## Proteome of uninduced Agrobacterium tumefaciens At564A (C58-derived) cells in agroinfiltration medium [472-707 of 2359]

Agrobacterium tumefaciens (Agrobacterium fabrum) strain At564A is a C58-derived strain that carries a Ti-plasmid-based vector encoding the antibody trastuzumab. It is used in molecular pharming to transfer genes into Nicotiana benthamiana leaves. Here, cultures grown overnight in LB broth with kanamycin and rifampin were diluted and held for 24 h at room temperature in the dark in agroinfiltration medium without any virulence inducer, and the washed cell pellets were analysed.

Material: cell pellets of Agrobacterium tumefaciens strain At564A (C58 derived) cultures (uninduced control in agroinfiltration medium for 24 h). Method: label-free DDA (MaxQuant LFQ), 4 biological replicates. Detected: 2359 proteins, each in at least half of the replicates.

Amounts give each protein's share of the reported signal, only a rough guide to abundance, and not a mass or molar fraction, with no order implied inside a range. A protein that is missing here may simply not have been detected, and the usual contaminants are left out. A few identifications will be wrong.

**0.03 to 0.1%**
NADP-dependent alcohol dehydrogenase (adh); ABC transporter, nucleotide binding/ATPase protein (aglK); L-threonine aldolase (ald); Aldehyde dehydrogenase (aldA); AMP nucleosidase (amn); Arginase (arcA); ATP synthase epsilon chain (atpC); Tim44-like domain-containing protein (Atu0008); L,D-TPase catalytic domain-containing protein (Atu0048); Nucleoid-associated protein Atu0095 (Atu0095); MutT/nudix family protein (Atu0098); Leucine aminopeptidase (Atu0214); Two component sensor kinase (Atu0614); Uncharacterized protein (Atu0687); Hydrolase (Atu0797); P type cation (Metal) transporter, ATPase component (Atu0843); Helicase HerA-like C-terminal domain-containing protein (Atu0860); Molecular chaperone, Hsp70 family (Atu0988); Metal-binding protein (Atu1177); UPF0173 metal-dependent hydrolase Atu1317 (Atu1317); NADH-ubiquinone oxidoreductase (Atu1327); Histidine kinase (Atu1362); Zinc finger CHCC-type domain-containing protein (Atu1573).
NADPH:quinone reductase (Atu1595); Dimethylglycine dehydrogenase (Atu1632); NAD(P)H dehydrogenase (quinone) (Atu1728); Inositol monophosphatase family protein (Atu1856); Uncharacterized protein (Atu1869); Periplasmic serine endoprotease DegP-like (Atu1915); Aldehyde dehydrogenase (Atu2139); N-formylglutamate amidohydrolase (Atu2144); Oxidoreductase (Atu2188); Hydrolase (Atu2201); DUF2333 domain-containing protein (Atu2284); DoxX family protein (Atu2335); Circularly permuted ATP-grasp type 2 domain-containing protein (Atu2338); Lysozyme inhibitor LprI-like N-terminal domain-containing protein (Atu2403); Transmembrane protein (Atu2446); Efflux pump membrane transporter (Atu2551); MFS permease (Atu2708); Pyridoxal phosphate homeostasis protein (Atu2747); Uncharacterized protein (Atu3032); ABC transporter, substrate binding protein (Dipeptide) (Atu3041); Aspartate racemase (Atu3073); Putative malate dehydrogenase (Atu3208); ABC transporter, substrate binding protein (Atu3253).
D-amino acid dehydrogenase (Atu3364); ABC transporter, substrate binding protein (Iron) (Atu3396); Transcriptional regulator, AsnC family (Atu3476); SH3b domain-containing protein (Atu3507); Amidohydrolase (Atu3635); Chemotaxis response regulator (Atu3883); Conserved hypothetical (Atu3909); ABC transporter, nucleotide binding/ATPase protein (Glycine betaine) (Atu4044); O-linked GlcNAc transferase (Atu4063); Aspartate racemase (Atu4081); Two component response regulator (Atu4162); Saccharopine dehydrogenase (Atu4170); ABC transporter, substrate binding protein (Oligopeptide) (Atu4259); Putative D-xylulose reductase (Atu4318); ABC transporter, nucleotide binding/ATPase protein (Oligopeptide) (Atu4434); Nitroreductase (Atu4486); Glycosyltransferase (Atu4609); Uncharacterized protein (Atu4627); 7-cyano-7-deazaguanine synthase (Atu5020); HEPN domain-containing protein (Atu5117); non-specific serine/threonine protein kinase (Atu5510); Uncharacterized protein (Atu5516); S-adenosyl-L-methionine methyltransferase (Atu8180).
Uncharacterized protein (Atu8200); Dihydrolipoamide acetyltransferase component of pyruvate dehydrogenase complex (bkdB); Transcriptional repressor of the blcABC operon (blcR); Carbonic anhydrase (cah); Precorrin-4 C11-methyltransferase (cobM); Ubiquinol oxidase subunit 2 (cyoA); Cytochrome O ubiquinol oxidase subunit I (cyoB); Peptidyl-dipeptidase (dcp); ABC transporter, nucleotide binding/ATPase protein (Dipeptide) (dppD); Thiol:disulfide interchange protein (dsbE); Succinoglycan biosynthesis protein (exoA); UDP-glucose 4-epimerase (exoB); Succinoglycan biosynthesis protein (exoV); Malonyl CoA-acyl carrier protein transacylase (fabD); 3-oxoacyl-[acyl-carrier-protein] synthase 2 (fabF); Ubiquinol-cytochrome c reductase iron-sulfur subunit (fbcF); Signal recognition particle protein (ffh); Nitrogen fixation protein FixG (fixG); Glutamyl-tRNA(Gln) amidotransferase subunit A (gatA); ABC transporter, nucleotide binding/ATPase protein (Sugar) (gguA); Bifunctional protein GlmU (glmU); Nitrogen regulatory protein PII (glnB); Lactoylglutathione lyase (gloA).
Serine hydroxymethyltransferase 2 (glyA2); Gluconokinase (gntK); Xanthine-guanine phosphoribosyltransferase (gpt); Glutamate--cysteine ligase (gsh1); Glutathione-S-transferase (gst); 3-hydroxybutyryl-CoA dehydrogenase (hbdA); RNA-binding protein Hfq (hfq); 1-(5-phosphoribosyl)-5-[(5-phosphoribosylamino)methylideneamino] imidazole-4-carboxamide isomerase (hisA); Imidazoleglycerol-phosphate dehydratase (hisB); Histidinol-phosphate aminotransferase (hisC); Histidine--tRNA ligase (hisS); Acetolactate synthase large subunit (iivG); Isoleucine--tRNA ligase (ileS); 2-dehydro-3-deoxyphosphooctonate aldolase (kdsA); Elongation factor 4 (lepA); Diaminopimelate decarboxylase (lysA); Endolytic murein transglycosylase (mltG); Methylmalonate-semialdehyde dehydrogenase (mmsA); Phosphomannomutase (noeK); Nitric oxide reductase NorQ protein (norQ); NADH-quinone oxidoreductase subunit C (nuoC); NADH ubiquinone oxidoreductase chain J (nuoJ); NADH ubiquinone oxidoreductase chain L (nuoL).
Transcription antitermination protein NusB (nusB); Transcriptional regulator, LacI family (pckR); Aminopeptidase N (pepN); 6-phosphogluconolactonase (pgl); Acetyl-CoA acetyltransferase poly-beta-hydroxybutyrate biosynthesis (phbA); Prephenate dehydratase (pheA); NAD(P) transhydrogenase subunit alpha (pntA); Putrescine-binding periplasmic protein (potF); Polyphosphate kinase (ppk); Peptide chain release factor 2 (prfB); Serine/threonine protein phosphatase I (prp1); Phosphatidylserine decarboxylase proenzyme (psd); Phosphoribosylaminoimidazole-succinocarboxamide synthase 1 (purC1); Phosphoribosylamine--glycine ligase (purD); Amidophosphoribosyltransferase (purF); Phosphoribosylformylglycinamidine cyclo-ligase (purM); NADPH-dependent 7-cyano-7-deazaguanine reductase (queF); Protein RecA (recA); Replication protein B (repB); Glucose-1-phosphate thymidylyltransferase (rfbA); dTDP-glucose 4,6-dehydratase (rffB); 3,4-dihydroxy-2-butanone 4-phosphate synthase (ribA); 6,7-dimethyl-8-ribityllumazine synthase (ribH).
Pseudouridine synthase (rluB); Ribonuclease R (rnr); Ribose-5-phosphate isomerase A (rpiA); Fructokinase (scrK); Serine 3-dehydrogenase (sdh); Phosphoserine transaminase (serC); Regulator of Biofilm formation, Fnr Family (sinR); Signal peptidase I (sipf); ABC transporter, nucleotide binding/ATPase protein (Iron) (sitB); Sarcosine oxidase beta subunit (soxB); Sun protein (sun); Acyl-CoA thioesterase II (tesB); Queuine tRNA-ribosyltransferase (tgt); Trehalose utilization-related protein (ThuB); TldD (tldD); Tol-Pal system protein TolB (tolB); Conjugal transfer protein (traC); tRNA pseudouridine synthase B (truB); Tyrosine--tRNA ligase (tyrS); Ubiquinone biosynthesis O-methyltransferase (ubiG); Uracil phosphoribosyltransferase (upp); UvrABC system protein A (uvrA); Exodeoxyribonuclease 7 small subunit (xseB).
Peptidoglycan-binding protein YepA (yepA); Membrane protein insertase YidC (yidC).

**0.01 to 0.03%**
Aminopeptidase (ampS); N-acetyl-gamma-glutamyl-phosphate reductase (argC); Atu0079-1 mutant of pfkB family carbohydrate kinase (Atu0079); NlpC/P60 domain-containing protein (Atu0211); Coenzyme A transferase (Atu0396); PmbA/TldD related protein (Atu0693); Peroxiredoxin (Atu0779); VOC domain-containing protein (Atu0903); Carboxymuconolactone decarboxylase-like domain-containing protein (Atu0983); Hydroxypyruvate/pyruvate aldolase (Atu1014); ABC transporter, nucleotide binding/ATPase protein (Atu1118); DUF1269 domain-containing protein (Atu1232).
Zinc-finger protein (Atu1302); DUF72 domain-containing protein (Atu1514); Aminopeptidase P (Atu2070); ABC transporter, substrate binding protein (Atu2147); Cation efflux system protein (Atu2274); ATP-dependent RNA helicase (Atu2333); Putative NADH dehydrogenase/NAD(P)H nitroreductase Atu2496 (Atu2496); EVE domain-containing protein (Atu2648); HemY N-terminal domain-containing protein (Atu2656); ABC transporter, substrate binding protein (Sorbitol/mannitol) (Atu3165); (S)-ureidoglycine aminohydrolase (Atu3205); ABC transporter, membrane spanning protein (Iron) (Atu3389).
Lipoprotein (Atu3600); Flavin dependant oxidoreductase (Atu3726); Allophanate hydrolase (Atu3912); Ribitol kinase (Atu4324); DUF2125 domain-containing protein (Atu8095); Type IV secretion protein AvhB10 (avhB10); Cobyrinic acid synthase (cobT); Sulfite reductase (NADPH) hemoprotein beta-component (cysI); Cysteine synthase (cysK); Cysteine--tRNA ligase (cysS); D-alanine--D-alanine ligase (ddl); 3,4-dihydroxy-2-butanone kinase (dhbK).
Endo-1,3-1,4-beta-glycanase (exoK); Transcriptional regulator (exsI); Beta-ketoacyl-[acyl-carrier-protein] synthase III (fabH); (3R)-Hydroxymyristoyl-(Acyl carrier protein)-Dehydratase (fabZ); Cell division protein FtsA (ftsA); Gamma-glutamyltranspeptidase (ggt); Glucose-1-phosphate adenylyltransferase (glgC); Phosphoglycolate phosphatase (gph); Ferrochelatase (hemH); Uncharacterized protein (impB); 3-isopropylmalate dehydrogenase (leuB); Acyl-[acyl-carrier-protein]--UDP-N-acetylglucosamine O-acyltransferase (lpxA).
Membrane-bound lytic murein transglycosylase (mltA); Acyl-CoA dehydrogenase (mmgC); tRNA uridine 5-carboxymethylaminomethyl modification enzyme MnmG (mnmG); Molybdenum cofactor biosynthesis protein B (moaB); Two component response regulator (mtrA); NADH-quinone oxidoreductase subunit H (nuoH); Chromosome Partitioning Protein (parB1); Two component response regulator (phoB); Deoxyribodipyrimidine photo-lyase (phrA); Gamma-glutamyl phosphate reductase (proA); Peptidyl-tRNA hydrolase (pth); ABC transporter, substrate binding protein (Ribose) (rbsB).
Ribokinase (rbsK); Ribosome maturation factor RimP (rimP); Ribonuclease D (rnd); Crossover junction endodeoxyribonuclease RuvC (ruvC); Sarcosine oxidase (solA); ABC transporter subunit (sufB); Transport system (sufD); Sec-independent protein translocase protein TatA (tatA); Indole-3-glycerol phosphate synthase (trpC); UDP-glucose 6-dehydrogenase (ugdH); sn-glycerol-3-phosphate import ATP-binding protein UgpC 3 (ugpC3); VgrG protein (vgrG).
Xylulose kinase (xylB).